## Proteins co-purifying with tagged MSL3 from Trypanosoma brucei

An epitope-tagged MSL3-like protein, a chromodomain protein related to yeast Eaf3, was immunoprecipitated from Trypanosoma brucei cell lysates. The pull-down was compared with the same procedure on untagged cells. In yeast, Eaf3 belongs to the NuA4 histone acetyltransferase complex, and the study looked for trypanosome counterparts of such chromatin-modifying complexes.

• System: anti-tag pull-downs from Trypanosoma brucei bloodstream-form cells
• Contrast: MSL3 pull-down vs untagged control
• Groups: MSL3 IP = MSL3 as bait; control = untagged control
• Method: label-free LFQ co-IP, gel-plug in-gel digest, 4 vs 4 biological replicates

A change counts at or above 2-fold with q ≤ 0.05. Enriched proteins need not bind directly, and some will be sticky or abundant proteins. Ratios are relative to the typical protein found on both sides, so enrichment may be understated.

Of 119 proteins tested, 8 were enriched.

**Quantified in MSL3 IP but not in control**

| Gene or accession | Description | Replicates detected |
| --- | --- | --- |
| Tb927.7.5310 | hypothetical protein, conserved | 4/4 |
| Tb927.10.14190 | hypothetical protein, conserved | 4/4 |
| TB927.1.650 | Uncharacterized protein | 4/4 |
| TB927.1.3400 | Uncharacterized protein | 4/4 |
| Tb927.7.4560 | histone acetyltransferase, putative | 4/4 |
| Tb927.8.5320 | hypothetical protein, conserved | 4/4 |
| Tb927.9.2910 | hypothetical protein, conserved | 4/4 |
| Tb927.11.3430 | hypothetical protein, conserved | 4/4 |

Tb927.9.2910 and Tb927.1.650 were detected only with the bait. The study places both in a NuA4-like complex associated with the acetyltransferase HAT1. A putative histone acetyltransferase, Tb927.7.4560, was also detected only with the bait.